Rattus norvegicus Mitochondria-eating protein (Spata18)

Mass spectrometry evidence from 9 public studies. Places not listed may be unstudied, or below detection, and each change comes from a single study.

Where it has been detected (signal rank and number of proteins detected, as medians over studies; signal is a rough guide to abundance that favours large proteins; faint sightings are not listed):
• testis — rank 590 of 3000 (4 studies, 290 to 1000)
• bronchoalveolar lavage fluid — rank 670 of 1100 (1 study)
• spermatids — rank 2100 of 4200 (1 study)
• spermatocytes — rank 2700 of 4300 (1 study)
• lung — rank 3700 of 7600 (2 studies, 2500 to 4900)
• neurointermediate lobe of pituitary — rank 4300 of 7800 (1 study)

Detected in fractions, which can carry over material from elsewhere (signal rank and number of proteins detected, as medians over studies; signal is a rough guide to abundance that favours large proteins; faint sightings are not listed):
• spermatids, manchette — rank 91 of 1700 (1 study)

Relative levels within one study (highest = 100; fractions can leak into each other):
• testis 100, lung 4
• testis 100, lung 12

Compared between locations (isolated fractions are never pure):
• lung vs kidney, in Rattus norvegicus: quantified only in lung (n=4)
• testis vs liver, both fresh frozen, in Rattus norvegicus: quantified only in testis frozen (n=4)
• testis vs kidney, in Rattus norvegicus: quantified only in testis (n=4)